# Mt-cyb Cytochrome b in Rattus norvegicus

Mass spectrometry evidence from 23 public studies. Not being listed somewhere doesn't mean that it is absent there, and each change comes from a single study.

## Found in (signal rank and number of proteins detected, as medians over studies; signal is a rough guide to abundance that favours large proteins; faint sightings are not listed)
• atrial cardiomyocytes: no. 710 of 4400 (1 study)
• heart: no. 1000 of 4400 (5 studies, 370 to 2600)
• kidney: no. 1400 of 7600 (2 studies, 1200 to 1500)
• neocortex: no. 1100 of 3300 (1 study)
• heart left ventricle: no. 1300 of 3600 (2 studies, 350 to 2300)
• liver: no. 1500 of 4100 (3 studies, 890 to 2300)
• hippocampus: no. 2100 of 5600 (2 studies, 1200 to 3000)
• spinal cord: no. 2100 of 4900 (3 studies, 840 to 2400)
• lateral septum: no. 2000 of 3800 (1 study)
• medial amygdala: no. 2300 of 4500 (1 study)
• INS-1E cells: no. 3500 of 10000 (1 study)
• cardiomyocytes: no. 3100 of 5500 (1 study)
• left ventricle: no. 3200 of 5400 (1 study)
• frontal cortex: no. 3100 of 4800 (1 study)
• neurointermediate lobe of pituitary: no. 3900 of 7000 (1 study)

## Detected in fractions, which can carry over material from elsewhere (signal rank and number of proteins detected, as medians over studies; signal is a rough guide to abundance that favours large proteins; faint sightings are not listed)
• INS-1E cells, nucleus: no. 860 of 9300 (1 study)
• INS-1E cells, membranes: no. 2400 of 9300 (1 study)

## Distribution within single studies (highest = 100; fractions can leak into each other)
• fractions of INS-1E cells: nucleus 100, membranes 14, whole 9

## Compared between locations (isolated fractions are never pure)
• Rattus norvegicus INS-1E cells; nucleus vs total lysate: 9.6× higher (n=3)